# Macaca fascicularis IMMT (MICOS complex subunit MIC60)

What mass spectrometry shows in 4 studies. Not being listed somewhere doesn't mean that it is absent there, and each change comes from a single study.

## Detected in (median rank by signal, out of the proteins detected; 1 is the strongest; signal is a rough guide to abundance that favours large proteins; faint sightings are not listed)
- spinal cord | rank 190 of 5200 (1 study)
- cerebral cortex | rank 200 of 5300 (1 study)
- sperm | rank 260 of 1500 (1 study)
- liver | rank 1300 of 4300 (1 study)

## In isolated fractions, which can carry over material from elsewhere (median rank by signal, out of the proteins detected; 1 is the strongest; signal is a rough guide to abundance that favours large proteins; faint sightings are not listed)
- cerebral cortex, synaptosomes | rank 250 of 7900 (1 study)